RNH1 Ribonuclease inhibitor, Equus caballus

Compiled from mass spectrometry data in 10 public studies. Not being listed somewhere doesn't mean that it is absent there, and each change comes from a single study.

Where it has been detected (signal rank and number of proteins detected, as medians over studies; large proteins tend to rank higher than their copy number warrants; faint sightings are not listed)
• myofibroblasts [no. 180 of 3200 (1 study)]
• yolk sac fluid [no. 340 of 660 (1 study)]
• synovial fluid [no. 360 of 670 (1 study)]
• right atrium [no. 1000 of 3900 (2 studies, 740 to 1300)]
• superficial digital flexor tendon [no. 1300 of 4600 (1 study)]
• dental pulp [no. 600 of 880 (1 study)]
• right ventricle [no. 1400 of 4600 (1 study)]
• common digital extensor tendon [no. 1300 of 3800 (1 study)]
• left ventricle [no. 1300 of 3600 (2 studies, 1200 to 1400)]
• left atrium [no. 1200 of 3100 (3 studies, 860 to 1300)]
• articular cartilage [no. 1300 of 3000 (1 study)]
• endometrium [no. 1200 of 2000 (1 study)]
• deep digital flexor tendon [no. 2100 of 3900 (1 study)]

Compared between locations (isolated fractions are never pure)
• Equus caballus | deep digital flexor tendon vs common digital extensor tendon | 1.8x lower (n=19)